PPFIA3 – Liprin-alpha-3 in Homo sapiens [O75145]

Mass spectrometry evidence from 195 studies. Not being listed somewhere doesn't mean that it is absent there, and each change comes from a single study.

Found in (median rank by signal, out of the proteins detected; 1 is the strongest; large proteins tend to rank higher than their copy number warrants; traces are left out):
- prefrontal cortex	rank 300 of 8500 (1 study)
- iPSC-derived cortical neurons	rank 290 of 4600 (1 study)
- perirhinal cortex	rank 310 of 4900 (1 study)
- decidua	rank 190 of 1900 (1 study)
- entorhinal cortex	rank 380 of 4800 (1 study)
- CA1 region of hippocampus	rank 420 of 5300 (1 study)
- hippocampal graft (Homo sapiens with Mus musculus)	rank 710 of 7600 (1 study)
- melanoma tumor	rank 430 of 2700 (1 study)
- hippocampus	rank 580 of 4100 (4 studies, 420 to 1200)
- iPSC-derived neural cells	rank 1100 of 8300 (1 study)
- cerebral cortex	rank 920 of 5500 (5 studies, 560 to 2500)
- iPSC-derived neuronal cells	rank 1200 of 7600 (1 study)
- temporal cortex	rank 1100 of 4800 (2 studies, 1000 to 1300)
- middle temporal gyrus	rank 980 of 3200 (1 study)
- hCMEC/D3 cells	rank 1000 of 3200 (1 study)
- frontal cortex	rank 1100 of 3700 (5 studies, 660 to 2400)
- cortical organoids	rank 1300 of 4900 (3 studies, 670 to 1900)
- adrenal gland	rank 1500 of 6300 (1 study)
- H1299 cells	rank 1400 of 5700 (2 studies, 1300 to 1600)
- premotor cortex	rank 1200 of 3700 (1 study)
- sensorimotor cortex	rank 1100 of 3200 (1 study)
- dorsolateral prefrontal cortex	rank 1000 of 2800 (1 study)
- iPSC-derived neurons	rank 1700 of 6900 (5 studies, 1200 to 4800)
- induced neurons	rank 1500 of 5900 (5 studies, 850 to 3500)
- temporal lobe	rank 1300 of 3800 (1 study)
- brain	rank 1500 of 4700 (5 studies, 1200 to 1900)
- substantia nigra	rank 1600 of 5000 (2 studies, 1400 to 1900)
- testis	rank 1100 of 2000 (1 study)
- motor cortex	rank 1300 of 3000 (1 study)
- head and neck squamous cell carcinoma tumor	rank 2400 of 9200 (1 study)
- cerebellum	rank 1600 of 3700 (5 studies, 970 to 2400)
- Purkinje cells	rank 1500 of 3400 (1 study)
- pluripotent stem cell-derived neurons	rank 1600 of 4100 (1 study)
- occipital cortex	rank 1600 of 3800 (1 study)
- chorionic villi	rank 1000 of 1500 (1 study)
- dentate gyrus	rank 1900 of 4900 (1 study)
- cortical neurons	rank 1300 of 2200 (1 study)
- LNCaP AI cells	rank 2200 of 6700 (1 study)
- KCNR cells	rank 2600 of 8700 (1 study)
- Ewing sarcoma cells	rank 2400 of 7300 (1 study)
- amygdala	rank 1200 of 1700 (1 study)
- white matter	rank 1700 of 3600 (3 studies, 750 to 2000)
- medulloblastoma tumor	rank 2700 of 8300 (1 study)
- parietal cortex	rank 1800 of 3700 (1 study)
- iPSC-derived dopaminergic neurons	rank 2800 of 8800 (1 study)
- cerebral organoids	rank 2500 of 6800 (5 studies, 2100 to 4000)
- olfactory bulb	rank 1600 of 2700 (1 study)
- MAST109 cells	rank 2900 of 8700 (1 study)
- glioblastoma	rank 2800 of 8300 (2 studies, 1900 to 3700)
- NB1 cells	rank 3100 of 8300 (2 studies, 1400 to 4900)
- glioblastoma tumor	rank 1900 of 3100 (1 study)
- tumor-associated macrophages	rank 2400 of 4700 (2 studies, 930 to 3800)
- midbrain organoids	rank 2300 of 4400 (2 studies, 1200 to 3400)
- iPSC-derived midbrain dopaminergic neurons	rank 2900 of 6800 (2 studies, 1600 to 4300)
- medulla oblongata	rank 2000 of 2900 (1 study)
- Mast97 cells	rank 3500 of 8700 (1 study)
- neurons	rank 2900 of 5800 (1 study)
- NALM-6 cells	rank 3500 of 8100 (1 study)
- lymphoma cell lines	rank 3800 of 9100 (1 study)
- Jurkat cells	rank 3500 of 7600 (6 studies, 2100 to 5900)
- A2780 cells	rank 3500 of 7600 (2 studies, 1700 to 5300)
- medulloblastoma	rank 3500 of 7700 (2 studies, 2600 to 4500)
- pancreatic neuroendocrine neoplasm	rank 3400 of 7000 (1 study)
- MCF7 and T47D cells	rank 3500 of 7400 (1 study)
- SW620 cells	rank 3400 of 6800 (1 study)
- HEK293T cells	rank 3500 of 7400 (11 studies, middle half 3100 to 4300)
- brain organoids (Homo sapiens with Oropouche virus)	rank 3000 of 5200 (1 study)
- THP-1 cells	rank 3300 of 6100 (1 study)
- SET-2 cells	rank 3200 of 5900 (1 study)
- high-grade glioma	rank 2900 of 4600 (1 study)
- BT-20 cells	rank 3900 of 8100 (1 study)
- KM12SM cells	rank 3600 of 6700 (1 study)
- kidney organoids	rank 2800 of 4200 (1 study)
- D283 Med cells	rank 4300 of 9600 (1 study)
- NCI-H929 cells	rank 4100 of 8500 (1 study)
- double-positive cells	rank 3400 of 5800 (1 study)
- mammary xenograft tumor (Homo sapiens with Mus musculus)	rank 4100 of 8300 (1 study)
- NCI-H1975 cells	rank 4100 of 7900 (1 study)
- PSN1 cells	rank 4300 of 8900 (1 study)
- HCT116 cells	rank 3800 of 6600 (4 studies, 2300 to 6300)
- SH-SY5Y cells	rank 4300 of 8700 (7 studies, 3400 to 6700)
- KG-1 cells	rank 3700 of 6000 (1 study)
- SW480 cells	rank 4000 of 6900 (1 study)
- RC-K8 cells	rank 4300 of 7800 (1 study)
- Merkel cell carcinoma xenograft tumor (Homo sapiens with Mus musculus)	rank 5100 of 11000 (1 study)
- BE(2)-C cells	rank 4200 of 7400 (1 study)
- colorectal tumor	rank 4900 of 10000 (1 study)
- T47D cells	rank 4100 of 6900 (1 study)
- telencephalic organoids	rank 3800 of 5900 (1 study)
- SK-MEL-2 cells	rank 4500 of 8000 (1 study)
- induced pluripotent stem cells	rank 4700 of 8800 (4 studies, 2000 to 6700)
- JJN-3 cells	rank 4600 of 8400 (1 study)
- Mono-Mac-6 cells	rank 4000 of 6000 (1 study)
- SEM cells	rank 4600 of 8100 (1 study)
- MCF7 cells	rank 4500 of 7400 (10 studies, middle half 2600 to 4800)
- OCI-AML3 cells	rank 4000 of 6000 (1 study)
- BT-549 cells	rank 4400 of 7200 (2 studies, 4300 to 4600)
- SD-1 cells	rank 4000 of 5700 (1 study)
- 1321N1 cells	rank 5400 of 11000 (1 study)
- NB4 cells	rank 4100 of 6000 (1 study)
- T-ALL cells	rank 4600 of 7500 (1 study)
- LPS141 cells	rank 4800 of 8200 (1 study)
- K562 cells	rank 4800 of 8200 (4 studies, 2900 to 5200)
- KM12C cells	rank 4400 of 6800 (1 study)
- esophagus	rank 4200 of 6000 (1 study)
- A431 cells	rank 4800 of 7900 (1 study)
- SK-MEL-28 cells	rank 5600 of 11000 (1 study)
- KBM-7 cells	rank 4800 of 7500 (1 study)
- NCI-H2030 cells	rank 4900 of 7900 (1 study)
- LS180 cells	rank 5800 of 11000 (1 study)
- WM239A cells	rank 4700 of 7100 (1 study)
- RKO cells	rank 4800 of 7300 (1 study)
- TT cells	rank 5300 of 8100 (1 study)
- SW1463 cells	rank 5500 of 8600 (1 study)
- COR-L24 cells	rank 5500 of 8500 (1 study)
- HEK293 cells	rank 5500 of 8200 (9 studies, middle half 4600 to 5700)
- kidney tubular epithelial cells	rank 6000 of 9200 (1 study)
- Huh7 cells	rank 7000 of 11000 (1 study)
- MDA-MB-468 cells	rank 7200 of 11000 (1 study)

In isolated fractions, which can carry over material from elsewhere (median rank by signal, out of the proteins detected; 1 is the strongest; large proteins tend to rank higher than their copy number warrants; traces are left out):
- cerebral cortex, synaptoneurosomes	rank 180 of 5400 (1 study)
- cerebral cortex, insoluble fraction	rank 170 of 1200 (1 study)
- angular gyrus, sarkosyl-insoluble fraction	rank 490 of 7500 (1 study)
- brain, sarkosyl-insoluble fraction	rank 580 of 2500 (1 study)
- iPSC-derived motor neurons, synaptosomes	rank 710 of 3300 (1 study)
- spinal cord, synaptoneurosomes	rank 1300 of 5500 (1 study)
- brain white matter, myelin	rank 1200 of 4600 (1 study)
- angular gyrus, Sarkosyl-soluble fraction	rank 1200 of 4000 (1 study)

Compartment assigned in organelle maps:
- cytosol, including cytoskeleton	HCC827 cells
- cytosol	HEK293 cells
- plasma membrane (UniProt gives cytoplasm and cytoplasmic vesicle)	iNeurons

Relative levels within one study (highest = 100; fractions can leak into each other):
- bone cancer cell lines 100, soft tissue cancer cell lines 95, haematopoietic and lymphoid cancer cell lines 70, prostate cancer cell lines 70, down to pleura cancer cell lines 25
- LCC2 cells 100, SK-BR-3 cells 80, MCF7 cells 63, HCC70 cells 63, down to HCC1187 cells 37
- HCC1419 cells 100, HCC1143 cells 59, T47D cells 58, BT-20 cells 45, down to CAL-51 cells 31
- SUM185PE cells 100, MDA-MB-453 cells 92, HCC2157 cells 66, HCC1599 cells 59, down to MDA-MB-231 cells 37
- SET-2 cells 100, THP-1 cells 48, U-937 cells 37, SD-1 cells 36, down to HEL92.1.7 cells 17
- Jurkat cells 100, A3 cells 88, NALM-6 cells 81, P12-ICHIKAWA cells 73, down to COG-LL-356h cells 20
- Jurkat cells 100, HEK293T cells 60, SK-N-AS cells 25, CAL-33 cells 23

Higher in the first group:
- vemurafenib (24 h) vs untreated — human A375 melanoma cells — 1.6x (n=3)
- doxycycline-induced EWSR1-FLI1 knockdown vs untreated — human A673 Ewing sarcoma cells with doxycycline-inducible EWSR1-FLI1 shRNA — 2.7x (n=3)
- day 70 vs day 0 of differentiation — human cerebral organoids derived from stem cells — 2x (n=4)
- day 120 vs day 0 of differentiation — human cerebral organoids derived from stem cells — 2.1x (n=4)
- neurons vs neural progenitor cells — cortical neurons differentiated from human induced pluripotent stem cells vs neural progenitor cells differentiated from human induced pluripotent stem cells — 2.6x (n=6)
- cortical organoids (IDMA medium) vs undifferentiated iPSCs — 10-week cortical organoids differentiated from human induced pluripotent stem cells vs human induced pluripotent stem cells (UCLiOO017-A-1 line) — 110x (n=3)
- cortical organoids (BrainPhys medium) vs undifferentiated iPSCs — 10-week cortical organoids differentiated from human induced pluripotent stem cells vs human induced pluripotent stem cells (UCLiOO017-A-1 line) — 82x (n=3)
- 14 days of differentiation (PBS) vs undifferentiated — human neural stem cells differentiated in culture for 14 days vs human neural stem cells in culture — 2.1x (n=3)
- doxycycline-induced EWSR1-FLI1 knockdown vs untreated — human EW-7 Ewing sarcoma cells with doxycycline-inducible EWSR1-FLI1 shRNA — 2.2x (n=3)
- doxycycline-induced SPG7 E409Q vs uninduced (DMSO) — human HEK cells with inducible His-tagged SPG7 — 1.6x (n=5)
- Ngn2-induced neurons (18 days) vs hiPSCs — human hiPSC-derived Ngn2-induced neurons vs human hiPSCs — 15x (n=2)
- day 1 vs day 0 of neuronal differentiation — H9 human embryonic stem cells differentiating into induced neurons by NGN2 induction — 1.5x (n=2)
- day 2 vs day 0 of neuronal differentiation — H9 human embryonic stem cells differentiating into induced neurons by NGN2 induction — 1.8x (n=2)
- day 4 vs day 0 of neuronal differentiation — H9 human embryonic stem cells differentiating into induced neurons by NGN2 induction — 1.3x (n=2)
- day 6 vs day 0 of neuronal differentiation — H9 human embryonic stem cells differentiating into induced neurons by NGN2 induction — 2.1x (n=2); this study has 3 more such comparisons
- 9 days of differentiation vs undifferentiated iPSCs — human iPSC-derived NGN2-induced glial-free excitatory neurons (igNeurons) differentiated from iPSCs — 6.5x (n=3)
- day 15 vs day 9 of differentiation — human iPSC-derived NGN2-induced glial-free excitatory neurons (igNeurons) differentiated from iPSCs — 1.5x (n=3)
- day 40 neurons vs undifferentiated iPSCs — human iPSC-derived NGN2-induced glial-free excitatory neurons (igNeurons) differentiated from iPSCs — 11x (n=3)
- day 7 of neuronal induction vs undifferentiated iPSCs — human iPSC-derived cells carrying doxycycline-inducible NGN2, cultured feeder-free — quantified only in Day 7 neurons (n=3)
- day 14 of neuronal induction vs undifferentiated iPSCs — human iPSC-derived cells carrying doxycycline-inducible NGN2, cultured feeder-free — quantified only in Day 14 neurons (n=3)
- iPSC 201B7 vs parental dermal fibroblasts — human induced pluripotent stem cells 201B7 vs human dermal fibroblasts HDF1388 in culture — quantified only in iPSC (n=3)
- day 3 of neuronal differentiation vs undifferentiated iPSCs — human KOLF2.1J iPSCs differentiated into neurons in culture — 1.6x (n=5)
- day 7 of neuronal differentiation vs undifferentiated iPSCs — human KOLF2.1J iPSCs differentiated into neurons in culture — 8.5x (n=5)
- day 10 of neuronal differentiation vs undifferentiated iPSCs — human KOLF2.1J iPSCs differentiated into neurons in culture — 16x (n=5)
- day 14 of neuronal differentiation vs undifferentiated iPSCs — human KOLF2.1J iPSCs differentiated into neurons in culture — 22x (n=5); this study has 2 more such comparisons
- day 5 vs day 3 of doxycycline-induced NGN3 differentiation — human NGN3-inducible iPSC-derived neurons (NGN3m line) differentiated in culture — quantified only in Day 5 (n=3)
- day 15 of differentiation vs day 0, wild type — human LUHMES cells differentiated towards neurons in culture — 4.2x (n=3)
- squamous cell carcinoma vs adenocarcinoma — early-stage non-small cell lung cancer tumours — 1.4x (n=32)
- TGF-β1 (10 days) vs untreated — human MCF10A cells — 1.3x (n=2)
- STARD7 shRNA knockdown vs control shRNA — human MCF7 breast cancer cells — 1.9x (n=3)
- tamoxifen-resistant (TAMR) vs parental, both serum-starved and unstimulated — human MCF7 breast cancer cells — 1.6x (n=3)
- EZH2 inhibitor vs DMSO — human OCI-Ly18 diffuse large B cell lymphoma cells — 1.7x (n=4)
- DOT1L inhibitor plus EZH2 inhibitor vs DMSO — human OCI-Ly18 diffuse large B cell lymphoma cells — 2.7x (n=4)
- late-stage vs early-stage model — bioprinted 3D vascularized placenta barrier tissue models made from primary human trophoblasts and stroma cells — quantified only in Late primary (n=3)
- signet ring carcinoma cells vs non-cancerous epithelial cells — laser-microdissected cells from formalin-fixed prostate tissue of a patient with signet ring cell carcinoma — quantified only in signet ring cells (n=3)
- retinoic acid in 10% FBS for 6 days vs undifferentiated — human SH-SY5Y neuroblastoma cells — 1.9x (n=3)
- retinoic acid in 3% FBS for 6 days vs undifferentiated — human SH-SY5Y neuroblastoma cells — 1.8x (n=3)
- retinoic acid then retinoic acid plus TPA in 3% FBS for 6 days vs undifferentiated — human SH-SY5Y neuroblastoma cells — 1.7x (n=3)
- day 90 vs day 60 — intact dorsal forebrain-enriched telencephalic organoids grown from human H9 embryonic stem cells — 1.3x (n=3)
- 1 nM R1881 for 28 h vs DMSO — human VCaP prostate cancer cells after 2 days in hormone-deprived medium — 1.7x (n=3)

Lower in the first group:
- c9+FTLD-TDP vs healthy control — brain tissue from human donors — 2.6x (n=10)
- doxycycline-induced EWSR1-ERG knockdown vs untreated — human CHLA-25 Ewing sarcoma cells with doxycycline-inducible EWSR1-ERG shRNA — 2.7x (n=3)
- cerebral amyloid angiopathy vs non-demented controls (Braak 0-3) — frontal cortex tissue homogenates from human donors — 1.7x (n=5)
- FLAG-UPF3A overexpression vs wild type — human HEK293 cells — quantified only in wild type (n=4)
- MG132 vs DMSO in cysteine-free medium — human HEK293T cells — 1.7x (n=4)
- 10 µM DUBTAC A1 (48 h) vs DMSO — human Huh7 cells — 1.5x (n=3)
- day 120 vs day 40 in hSYN1::dTomato+ neurons — hSYN1::dTomato-positive cells FACS-sorted from telencephalic organoids grown from human H9 dual reporter stem cells — 1.3x (n=3)
- doxycycline-induced EWSR1-FLI1 knockdown vs untreated — human RH-1 Ewing sarcoma cells with doxycycline-inducible EWSR1-FLI1 shRNA — 2.5x (n=3)
- doxycycline-induced EWSR1-FLI1 knockdown vs untreated — human SK-ES-1 Ewing sarcoma cells with doxycycline-inducible EWSR1-FLI1 shRNA — 1.6x (n=3)

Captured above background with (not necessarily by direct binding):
- miniTurbo-CSNK1G3 (30 min biotin) vs miniTurbo-V5 alone (60 min biotin) — streptavidin pull-downs from human HEK293T cells — quantified only in CK1γ3 bait (n=3)
- FLAG-GFP PPP2R1A pull-down vs FLAG-GFP alone — FLAG-GFP tandem affinity purifications from human MCF10A cells — quantified only in MCF10A PPP2R1A (n=3)

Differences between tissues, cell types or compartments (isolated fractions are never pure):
- isolated cerebral vessels vs bulk cortical tissue — cortical brain tissue of healthy adult humans — 5.6x lower (n=4)
- microsomes vs cell lysate — human HEK293T cells expressing cleavable epitope-tagged REEP5 — 1.5x lower (n=3)
- neurites vs somata, wild-type ZNF804A — Homo sapiens iPSC-derived cortical neurons — 1.9x higher (n=5)
- hSYN1::dTomato+ neurons vs SOX2::EGFP+ progenitors at day 40 — Homo sapiens — 2.6x higher (n=3)
- hSYN1::dTomato+ neurons vs SOX2::EGFP+ progenitors at day 60 — Homo sapiens — 2.1x higher (n=3)
- hSYN1::dTomato+ neurons vs SOX2::EGFP+ progenitors at day 90 — Homo sapiens — 1.9x higher (n=3)
- white matter vs cortex in control brain — laser-microdissected formalin-fixed post-mortem human brain tissue — 2.9x lower (n=3)

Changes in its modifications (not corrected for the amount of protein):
- S1164 phosphorylation (O75145): 30 min anti-IgM stimulation vs unstimulated, both with DMSO solvent — human BL-2 Burkitt lymphoma cells — 1.7x lower (n=2)
- S1164 phosphorylation (O75145): 10% serum (10 min) vs untreated — human cardiac myocytes (HCM) in culture — 3.4x lower (n=4)
- S1164 phosphorylation (O75145): 10% serum (10 min) vs untreated — human DLD-1 cells — 1.7x lower (n=4)
- S1164 phosphorylation (O75145): 10% serum (10 min) vs untreated — human HaCaT cells — 7.6x lower (n=4)
- S1164 phosphorylation (O75145): Salmonella infection (30 min) vs uninfected — human HCT116 cells — 3.3x lower (n=3)
- S1164 phosphorylation (O75145): Salmonella infection for 2 h vs 30 min — human HCT116 cells — 2.5x higher (n=3)
- S1164 phosphorylation (O75145): glucagon vs vehicle — human hepatocellular carcinoma cells, phosphopeptide-enriched — 2x lower (n=4)
- S1164 phosphorylation (O75145): 10% serum (10 min) vs untreated — human MIA PaCa-2 cells — 2.4x lower (n=4)
- S1164 phosphorylation (O75145): 10% serum (10 min) vs untreated — human ML-1 cells — 1.9x lower (n=4)
- S1164 phosphorylation (O75145): 1 day vs 0 min of differentiation — human pluripotent stem cells differentiating into cerebral organoids — 1.5x lower (n=4)
- S1164 phosphorylation (O75145): 4 days vs 0 min of differentiation — human pluripotent stem cells differentiating into cerebral organoids — 2.2x lower (n=4)
- S17 phosphorylation (O75145): DYRK1B-SFB overexpression (doxycycline, 36 h) vs DYRK1B control line — human RPE1 epithelial cells — 1.4x higher (n=2)
- S207 phosphorylation (O75145): ZNF217 knockout vs wild type — human RC-K8 lymphoma cell clones — 2.5x lower (n=4)
- S508 phosphorylation (O75145): MRTX1257 (72 h) vs DMSO — human SW837 colorectal cancer cells — 1.4x lower (n=4)
- S645 phosphorylation (O75145): 10% serum (10 min) vs untreated — human DLD-1 cells — 2.1x lower (n=4)
- S645 phosphorylation (O75145): 10% serum (10 min) vs untreated — human ML-1 cells — 1.5x lower (n=4)
- S668 phosphorylation (O75145): 10% serum (10 min) vs untreated — human ML-1 cells — 4.5x lower (n=4)
- S683 phosphorylation (O75145): 10% serum (10 min) vs untreated — human BT-474 cells — 5.7x lower (n=4)
- S683 phosphorylation (O75145): vvDD-IL2 vaccinia virus infection vs mock — human PANC-1 pancreatic carcinoma cells — 1.5x lower (n=4)
- S737 phosphorylation (O75145): 10% serum (10 min) vs untreated — human BT-474 cells — 12x lower (n=4)
- S75 phosphorylation (O75145): 10% serum (10 min) vs untreated — human cardiac myocytes (HCM) in culture — 25x higher (n=4)
- S75 phosphorylation (O75145): 10% serum (10 min) vs untreated — human ML-1 cells — 3x higher (n=4)
- T718 phosphorylation (O75145): 10% serum (10 min) vs untreated — human ML-1 cells — 2.4x higher (n=4)